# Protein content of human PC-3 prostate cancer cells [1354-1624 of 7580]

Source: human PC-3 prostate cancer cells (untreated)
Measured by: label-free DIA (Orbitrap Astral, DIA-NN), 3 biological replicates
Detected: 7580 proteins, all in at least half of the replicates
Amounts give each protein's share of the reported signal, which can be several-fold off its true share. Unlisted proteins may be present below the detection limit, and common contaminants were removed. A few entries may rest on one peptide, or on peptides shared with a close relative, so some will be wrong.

| gene name | description | abundance (ppm) |
| --- | --- | --- |
| RAE1 | mRNA export factor RAE1 | 130 |
| DNAJC9 | DnaJ homolog subfamily C member 9 | 130 |
| ECPAS | Proteasome adapter and scaffold protein ECM29 | 130 |
| DDX19A/DDX19B | ATP-dependent RNA helicase DDX19A | 130 |
| CCDC6 | Coiled-coil domain-containing protein 6 | 130 |
| GABARAP/GABARAPL2/GABARAPL1 | Gamma-aminobutyric acid receptor-associated protein | 130 |
| ROBO1 | Roundabout homolog 1 | 130 |
| MEPCE | 7SK snRNA methylphosphate capping enzyme | 130 |
| ALG1 | Chitobiosyldiphosphodolichol beta-mannosyltransferase | 130 |
| ETF1 | Eukaryotic peptide chain release factor subunit 1 | 130 |
| DIAPH1 | Protein diaphanous homolog 1 | 130 |
| MRPL17 | Large ribosomal subunit protein bL17m | 130 |
| MAP1B | Microtubule-associated protein 1B | 130 |
| HTATSF1 | 17S U2 SnRNP complex component HTATSF1 | 130 |
| DDX23 | Probable ATP-dependent RNA helicase DDX23 | 130 |
| DNM2/DNM3 | Dynamin-2 | 130 |
| MPHOSPH10 | U3 small nucleolar ribonucleoprotein protein MPP10 | 130 |
| CCAR1 | Cell division cycle and apoptosis regulator protein 1 | 130 |
| PRPF31 | U4/U6 small nuclear ribonucleoprotein Prp31 | 130 |
| CAB39/CAB39L | Calcium-binding protein 39 | 130 |
| NDUFB9 | NADH dehydrogenase [ubiquinone] 1 beta subcomplex subunit 9 | 130 |
| PTBP2 | Polypyrimidine tract-binding protein 2 | 130 |
| ZMPSTE24 | CAAX prenyl protease 1 homolog | 130 |
| DDX24 | ATP-dependent RNA helicase DDX24 | 130 |
| USP10 | Ubiquitin carboxyl-terminal hydrolase 10 | 130 |
| MAGED2 | Melanoma-associated antigen D2 | 130 |
| RBM12 | RNA-binding protein 12 | 130 |
| RPA2 | Replication protein A 32 kDa subunit | 130 |
| POLR2H | DNA-directed RNA polymerases I, II, and III subunit RPABC3 | 130 |
| PPME1 | Protein phosphatase methylesterase 1 | 130 |
| ATP6AP2 | Renin receptor | 130 |
| MBNL1/MBNL3 | Muscleblind-like protein 1 | 130 |
| IER3IP1 | Immediate early response 3-interacting protein 1 | 130 |
| TRIM58 | E3 ubiquitin-protein ligase TRIM58 | 130 |
| SMARCA2/SMARCA4 | SWI/SNF-related matrix-associated actin-dependent regulator of chromatin subfamily A member 2 | 130 |
| EIF5B | Eukaryotic translation initiation factor 5B | 130 |
| MREG | Melanoregulin | 130 |
| UQCR10 | Cytochrome b-c1 complex subunit 9 | 130 |
| ATP5F1E/ATP5F1EP2 | ATP synthase F(1) complex subunit epsilon, mitochondrial | 130 |
| G3BP2 | Ras GTPase-activating protein-binding protein 2 | 130 |
| RPA3 | Replication protein A 14 kDa subunit | 130 |
| PCYOX1 | Prenylcysteine oxidase 1 | 130 |
| COPS8 | COP9 signalosome complex subunit 8 | 130 |
| HSDL2 | Hydroxysteroid dehydrogenase-like protein 2 | 130 |
| ARFGAP1 | ADP-ribosylation factor GTPase-activating protein 1 | 130 |
| CD47 | Leukocyte surface antigen CD47 | 130 |
| RPL37A | Large ribosomal subunit protein eL43 | 130 |
| REEP5 | Receptor expression-enhancing protein 5 | 130 |
| RGS10 | Regulator of G-protein signaling 10 | 130 |
| WDR12 | Ribosome biogenesis protein WDR12 | 130 |
| ERGIC1 | Endoplasmic reticulum-Golgi intermediate compartment protein 1 | 130 |
| CDC5L | Cell division cycle 5-like protein | 130 |
| TMED2 | Transmembrane emp24 domain-containing protein 2 | 130 |
| PRPF3 | U4/U6 small nuclear ribonucleoprotein Prp3 | 130 |
| URM1 | Ubiquitin-related modifier 1 | 130 |
| EBNA1BP2 | Probable rRNA-processing protein EBP2 | 130 |
| RRM1 | Ribonucleoside-diphosphate reductase large subunit | 130 |
| WWTR1 | WW domain-containing transcription regulator protein 1 | 130 |
| DCPS | m7GpppX diphosphatase | 130 |
| WDR43 | WD repeat-containing protein 43 | 130 |
| CUX1 | Protein CASP | 130 |
| PRPSAP2 | Phosphoribosyl pyrophosphate synthase-associated protein 2 | 130 |
| PEG10 | Retrotransposon-derived protein PEG10 | 130 |
| AP1M1 | AP-1 complex subunit mu-1 | 130 |
| DUT | Deoxyuridine 5'-triphosphate nucleotidohydrolase, mitochondrial | 130 |
| NAA50 | N-alpha-acetyltransferase 50 | 130 |
| TCEA1 | Transcription elongation factor A protein 1 | 130 |
| SAFB2 | Scaffold attachment factor B2 | 130 |
| MRPS25 | Small ribosomal subunit protein mS25 | 130 |
| MPZL1 | Myelin protein zero-like protein 1 | 130 |
| UVRAG | UV radiation resistance-associated gene protein | 130 |
| MRPS9 | Small ribosomal subunit protein uS9m | 130 |
| LRPAP1 | Alpha-2-macroglobulin receptor-associated protein | 130 |
| ANXA4 | Annexin A4 | 130 |
| MBLAC2 | Acyl-coenzyme A thioesterase MBLAC2 | 130 |
| SLU7 | Pre-mRNA-splicing factor SLU7 | 130 |
| NDUFA6 | NADH dehydrogenase [ubiquinone] 1 alpha subcomplex subunit 6 | 130 |
| SCO1 | Protein SCO1 homolog, mitochondrial | 130 |
| TPR | Nucleoprotein TPR | 130 |
| POLE3 | DNA polymerase epsilon subunit 3 | 130 |
| EPHX2 | Bifunctional epoxide hydrolase 2 | 130 |
| AIMP1 | Aminoacyl tRNA synthase complex-interacting multifunctional protein 1 | 130 |
| COPS2 | COP9 signalosome complex subunit 2 | 130 |
| SYNGR2 | Synaptogyrin-2 | 130 |
| SH3RF3 | E3 ubiquitin-protein ligase SH3RF3 | 130 |
| SRPK1 | SRSF protein kinase 1 | 130 |
| HACD2 | Very-long-chain (3R)-3-hydroxyacyl-CoA dehydratase 2 | 130 |
| PKMYT1 | Membrane-associated tyrosine- and threonine-specific cdc2-inhibitory kinase | 130 |
| MEMO1 | Protein MEMO1 | 130 |
| PTPA | Serine/threonine-protein phosphatase 2A activator | 130 |
| WDR82 | WD repeat-containing protein 82 | 120 |
| PAM16 | Mitochondrial import inner membrane translocase subunit TIM16 | 120 |
| VPS29 | Vacuolar protein sorting-associated protein 29 | 120 |
| LSM14A | Protein LSM14 homolog A | 120 |
| PGM5 | Phosphoglucomutase-like protein 5 | 120 |
| MTAP | S-methyl-5'-thioadenosine phosphorylase | 120 |
| MRPS12 | Small ribosomal subunit protein uS12m | 120 |
| SLC25A11 | Mitochondrial 2-oxoglutarate/malate carrier protein | 120 |
| NDUFS4 | NADH dehydrogenase [ubiquinone] iron-sulfur protein 4, mitochondrial | 120 |
| TGS1 | Trimethylguanosine synthase | 120 |
| LMAN2L | VIP36-like protein | 120 |
| ILKAP | Integrin-linked kinase-associated serine/threonine phosphatase 2C | 120 |
| SF3B4 | Splicing factor 3B subunit 4 | 120 |
| KGD4 | Alpha-ketoglutarate dehydrogenase component 4 | 120 |
| BTF3L4 | Transcription factor BTF3 homolog 4 | 120 |
| PPAT | Amidophosphoribosyltransferase | 120 |
| PPIL1 | Peptidyl-prolyl cis-trans isomerase-like 1 | 120 |
| KPNA6 | Importin subunit alpha-7 | 120 |
| HMGCL | Hydroxymethylglutaryl-CoA lyase, mitochondrial | 120 |
| BCAS2 | Pre-mRNA-splicing factor SPF27 | 120 |
| PAXBP1 | PAX3- and PAX7-binding protein 1 | 120 |
| DDX46 | Probable ATP-dependent RNA helicase DDX46 | 120 |
| MRPS2 | Small ribosomal subunit protein uS2m | 120 |
| NSDHL | Sterol-4-alpha-carboxylate 3-dehydrogenase, decarboxylating | 120 |
| UFC1 | Ubiquitin-fold modifier-conjugating enzyme 1 | 120 |
| ARHGAP29 | Rho GTPase-activating protein 29 | 120 |
| MRTO4 | mRNA turnover protein 4 homolog | 120 |
| OTUB1 | Ubiquitin thioesterase OTUB1 | 120 |
| DDX18 | ATP-dependent RNA helicase DDX18 | 120 |
| FNTA | Protein farnesyltransferase/geranylgeranyltransferase type-1 subunit alpha | 120 |
| NOC2L | Nucleolar complex protein 2 homolog | 120 |
| RAB11B | Ras-related protein Rab-11B | 120 |
| SUGT1 | Protein SGT1 homolog | 120 |
| GTF2I | General transcription factor II-I | 120 |
| NFIX | Nuclear factor 1 X-type | 120 |
| SCOC | Short coiled-coil protein | 120 |
| IPO8 | Importin-8 | 120 |
| UCHL5 | Ubiquitin carboxyl-terminal hydrolase isozyme L5 | 120 |
| CD320 | CD320 antigen | 120 |
| ANXA3 | Annexin A3 | 120 |
| GNAI2/GNAI3/GNAO1/… | Guanine nucleotide-binding protein G(i) subunit alpha-2 | 120 |
| NOP16 | Nucleolar protein 16 | 120 |
| ALDH6A1 | Methylmalonate-semialdehyde/malonate-semialdehyde dehydrogenase [acylating], mitochondrial | 120 |
| MYO5C | Unconventional myosin-Vc | 120 |
| POR | NADPH--cytochrome P450 reductase | 120 |
| RELA | Transcription factor p65 | 120 |
| ACBD3 | Golgi resident protein GCP60 | 120 |
| PMPCA | Mitochondrial-processing peptidase subunit alpha | 120 |
| MRPS14 | Small ribosomal subunit protein uS14m | 120 |
| MRPS18A | Large ribosomal subunit protein mL66 | 120 |
| GNPDA1 | Glucosamine-6-phosphate deaminase 1 | 120 |
| DCUN1D1 | DCN1-like protein 1 | 120 |
| RPRD1B | Regulation of nuclear pre-mRNA domain-containing protein 1B | 120 |
| CLUH | Clustered mitochondria protein homolog | 120 |
| APP | Amyloid-beta precursor protein | 120 |
| LBR | Delta(14)-sterol reductase LBR | 120 |
| LAGE3 | EKC/KEOPS complex subunit LAGE3 | 120 |
| PSME4 | Proteasome activator complex subunit 4 | 120 |
| PPP4R3B/PPP4R3A | Serine/threonine-protein phosphatase 4 regulatory subunit 3B | 120 |
| NDUFA2 | NADH dehydrogenase [ubiquinone] 1 alpha subcomplex subunit 2 | 120 |
| NDUFB7 | NADH dehydrogenase [ubiquinone] 1 beta subcomplex subunit 7 | 120 |
| NMT1 | Glycylpeptide N-tetradecanoyltransferase 1 | 120 |
| PITPNA | Phosphatidylinositol transfer protein alpha isoform | 120 |
| TIMM50 | Mitochondrial import inner membrane translocase subunit TIM50 | 120 |
| ARHGAP1 | Rho GTPase-activating protein 1 | 120 |
| ACAT2 | Acetyl-CoA acetyltransferase, cytosolic | 120 |
| IFITM1/IFITM3/IFITM2 | Interferon-induced transmembrane protein 1 | 120 |
| ABCF2 | ATP-binding cassette sub-family F member 2 | 120 |
| SNX27 | Sorting nexin-27 | 120 |
| PMM2 | Phosphomannomutase 2 | 120 |
| SMARCA5/SMARCA1 | SWI/SNF-related matrix-associated actin-dependent regulator of chromatin subfamily A member 5 | 120 |
| UBE2S | Ubiquitin-conjugating enzyme E2 S | 120 |
| TEX264 | Testis-expressed protein 264 | 120 |
| YARS2 | Tyrosine--tRNA ligase, mitochondrial | 120 |
| NUP35 | Nucleoporin NUP35 | 120 |
| UCK2/UCK1 | Uridine-cytidine kinase 2 | 120 |
| PRKACA/PRKACB | cAMP-dependent protein kinase catalytic subunit alpha | 120 |
| NHERF1 | Na(+)/H(+) exchange regulatory cofactor NHE-RF1 | 120 |
| UBR4 | E3 ubiquitin-protein ligase UBR4 | 120 |
| PIN4 | Peptidyl-prolyl cis-trans isomerase NIMA-interacting 4 | 120 |
| BCCIP | BRCA2 and CDKN1A-interacting protein | 120 |
| RAD50 | DNA repair protein RAD50 | 120 |
| SLC33A1 | Acetyl-coenzyme A transporter 1 | 120 |
| PTGES2 | Prostaglandin E synthase 2 | 120 |
| F11R | Junctional adhesion molecule A | 120 |
| RPA1 | Replication protein A 70 kDa DNA-binding subunit | 120 |
| POLR2C | DNA-directed RNA polymerase II subunit RPB3 | 120 |
| FADS2 | Acyl-CoA 6-desaturase | 120 |
| PSAP | Prosaposin | 120 |
| CTNNBL1 | Beta-catenin-like protein 1 | 120 |
| PLIN4 | Perilipin-4 | 120 |
| ATP6V1B2 | V-type proton ATPase subunit B, brain isoform | 120 |
| ARGLU1 | Arginine and glutamate-rich protein 1 | 120 |
| NFKB1 | Nuclear factor NF-kappa-B p105 subunit | 120 |
| EDIL3 | EGF-like repeat and discoidin I-like domain-containing protein 3 | 120 |
| NCK1 | SH2/SH3 adapter protein NCK1 | 120 |
| SRSF10 | Serine/arginine-rich splicing factor 10 | 120 |
| SNRPB2 | U2 small nuclear ribonucleoprotein B'' | 120 |
| COPS6 | COP9 signalosome complex subunit 6 | 120 |
| TMOD3 | Tropomodulin-3 | 120 |
| HUWE1 | E3 ubiquitin-protein ligase HUWE1 | 120 |
| EIF3H | Eukaryotic translation initiation factor 3 subunit H | 120 |
| SKIC8 | Superkiller complex protein 8 | 120 |
| VPS4A | Vacuolar protein sorting-associated protein 4A | 120 |
| PRNP | Major prion protein | 120 |
| DUSP3 | Dual specificity protein phosphatase 3 | 120 |
| GPD1L | Glycerol-3-phosphate dehydrogenase 1-like protein | 120 |
| DDAH1 | N(G),N(G)-dimethylarginine dimethylaminohydrolase 1 | 120 |
| IMP4 | U3 small nucleolar ribonucleoprotein protein IMP4 | 120 |
| ILVBL | 2-hydroxyacyl-CoA lyase 2 | 120 |
| DPM1 | Dolichol-phosphate mannosyltransferase subunit 1 | 120 |
| NARS2 | Asparaginyl-tRNA synthetase | 120 |
| PSMD5 | 26S proteasome non-ATPase regulatory subunit 5 | 120 |
| THOC3 | THO complex subunit 3 | 120 |
| VDAC3 | Non-selective voltage-gated ion channel VDAC3 | 120 |
| STX12 | Syntaxin-12 | 120 |
| BAG6 | Large proline-rich protein BAG6 | 120 |
| PPP5C | Serine/threonine-protein phosphatase 5 | 120 |
| PDCD11 | Protein RRP5 homolog | 120 |
| MRPL57 | Large ribosomal subunit protein mL63 | 120 |
| KRR1 | KRR1 small subunit processome component homolog | 120 |
| CIAO1 | Probable cytosolic iron-sulfur protein assembly protein CIAO1 | 120 |
| RAB18 | Ras-related protein Rab-18 | 120 |
| MRPL58 | Large ribosomal subunit protein mL62 | 120 |
| MRI1 | Methylthioribose-1-phosphate isomerase | 120 |
| TOP2B | DNA topoisomerase 2-beta | 120 |
| MRPL41 | Large ribosomal subunit protein mL41 | 120 |
| COPS5 | COP9 signalosome complex subunit 5 | 120 |
| ADISSP | Adipose-secreted signaling protein | 120 |
| SRRM1 | Serine/arginine repetitive matrix protein 1 | 120 |
| GNS | N-acetylglucosamine-6-sulfatase | 120 |
| DERL1 | Derlin-1 | 110 |
| NCSTN | Nicastrin | 110 |
| PTCD3 | Small ribosomal subunit protein mS39 | 110 |
| EMC4 | ER membrane protein complex subunit 4 | 110 |
| ITGA3 | Integrin alpha-3 | 110 |
| EIF2B4 | Translation initiation factor eIF2B subunit delta | 110 |
| HIBADH | 3-hydroxyisobutyrate dehydrogenase, mitochondrial | 110 |
| NDUFS7 | NADH dehydrogenase [ubiquinone] iron-sulfur protein 7, mitochondrial | 110 |
| NIPSNAP2 | Protein NipSnap homolog 2 | 110 |
| NRAS/HRAS | GTPase NRas | 110 |
| FDPS | Farnesyl pyrophosphate synthase | 110 |
| ARPC1B | Actin-related protein 2/3 complex subunit 1B | 110 |
| FHOD1 | FH1/FH2 domain-containing protein 1 | 110 |
| PKIB | cAMP-dependent protein kinase inhibitor beta | 110 |
| UBE2Z | Ubiquitin-conjugating enzyme E2 Z | 110 |
| TFB2M | Dimethyladenosine transferase 2, mitochondrial | 110 |
| UBE2H | Ubiquitin-conjugating enzyme E2 H | 110 |
| SMC3 | Structural maintenance of chromosomes protein 3 | 110 |
| PREP | Prolyl endopeptidase | 110 |
| ANP32E | Acidic leucine-rich nuclear phosphoprotein 32 family member E | 110 |
| POLR2D | DNA-directed RNA polymerase II subunit RPB4 | 110 |
| YTHDF2 | YTH domain-containing family protein 2 | 110 |
| TIMM29 | Mitochondrial import inner membrane translocase subunit Tim29 | 110 |
| UNG | Uracil-DNA glycosylase | 110 |
| MT-CO1 | Cytochrome c oxidase subunit 1 | 110 |
| DKC1 | H/ACA ribonucleoprotein complex subunit DKC1 | 110 |
| PMVK | Phosphomevalonate kinase | 110 |
| STMN2 | Stathmin-2 | 110 |
| SNRPF | Small nuclear ribonucleoprotein F | 110 |
| EIF1/EIF1B | Eukaryotic translation initiation factor 1 | 110 |
| DPP9 | Dipeptidyl peptidase 9 | 110 |
| COPS3 | COP9 signalosome complex subunit 3 | 110 |
| EIF3M | Eukaryotic translation initiation factor 3 subunit M | 110 |
| NFYC | Nuclear transcription factor Y subunit gamma | 110 |
| SIN3A | Paired amphipathic helix protein Sin3a | 110 |
| PPAN | Suppressor of SWI4 1 homolog | 110 |
| P4HA2 | Prolyl 4-hydroxylase subunit alpha-2 | 110 |
| GPS1 | COP9 signalosome complex subunit 1 | 110 |
| SGTA | Small glutamine-rich tetratricopeptide repeat-containing protein alpha | 110 |
| EPS8 | Epidermal growth factor receptor kinase substrate 8 | 110 |
| RMDN3 | Regulator of microtubule dynamics protein 3 | 110 |
| SF3B5 | Splicing factor 3B subunit 5 | 110 |
| BAZ1A | Bromodomain adjacent to zinc finger domain protein 1A | 110 |
| SUCLG2 | Succinate--CoA ligase [GDP-forming] subunit beta, mitochondrial | 110 |
| PPM1H | Protein phosphatase 1H | 110 |
| PAPOLA/PAPOLG | Poly(A) polymerase alpha | 110 |
| TRA2A | Transformer-2 protein homolog alpha | 110 |
| METTL13 | eEF1A lysine and N-terminal methyltransferase | 110 |
| HMOX2 | Heme oxygenase 2 | 110 |
| CCDC93 | Coiled-coil domain-containing protein 93 | 110 |